Glod5, Glyoxalase domain containing 5, Rattus norvegicus

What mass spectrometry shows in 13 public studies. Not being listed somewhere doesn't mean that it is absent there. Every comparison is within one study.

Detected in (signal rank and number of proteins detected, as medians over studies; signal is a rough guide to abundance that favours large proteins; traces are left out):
- kidney; rank 480 of 6200 (4 studies, 430 to 1200)
- kidney tubules; rank 1100 of 5900 (1 study)
- urine; rank 900 of 1900 (1 study)
- cardiomyocytes; rank 1800 of 4000 (3 studies, 1700 to 2300)
- lung; rank 2700 of 7600 (2 studies, 1700 to 3800)
- glomerulus; rank 2700 of 6200 (1 study)
- INS-1 cells; rank 2900 of 4600 (1 study)

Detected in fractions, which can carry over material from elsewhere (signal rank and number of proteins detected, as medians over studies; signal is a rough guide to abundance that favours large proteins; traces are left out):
- outer renal cortex, depleted of abundant proteins; rank 330 of 1500 (1 study)
- juxtamedullary renal cortex, depleted of abundant proteins; rank 360 of 1500 (1 study)

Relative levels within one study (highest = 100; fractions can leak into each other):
- kidney 100, lung 15

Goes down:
- colonic epithelial cells isolated from male Wistar Munich rats; bile acid diet (1% w/w, 10 days) vs control diet: 1.5× (n=5)
- neonatal rat ventricular myocytes in culture; Tbx18 transduction vs GFP transduction: 2.1× (n=5)

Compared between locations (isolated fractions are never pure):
- Rattus norvegicus; cardiac fibroblasts vs cardiomyocytes: quantified only in cardiomyocytes (n=3)
- Rattus norvegicus; kidney vs liver: quantified only in kidney (n=3)
- Rattus norvegicus; tubules vs glomeruli, after ex vivo perifusion: 3.2× higher (n=3)
- Rattus norvegicus; lung vs kidney: 6.7× lower (n=4)